**Gossypium hirsutum LOC107894220 (Binding partner of ACD11 1)**

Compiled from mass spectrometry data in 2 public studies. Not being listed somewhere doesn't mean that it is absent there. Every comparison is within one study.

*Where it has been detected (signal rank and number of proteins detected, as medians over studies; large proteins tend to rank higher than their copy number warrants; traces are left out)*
  mature pollen	#180 of 4400 (1 study)
  pollen	#350 of 810 (1 study)
  pollen, binucleate microspore stage	#850 of 4500 (1 study)
  pollen, tetrad stage	#1300 of 4400 (1 study)
  leaf	#1100 of 3000 (1 study)
  pollen, uninucleate microspore stage	#1500 of 4400 (1 study)
  anther	#1700 of 3100 (1 study)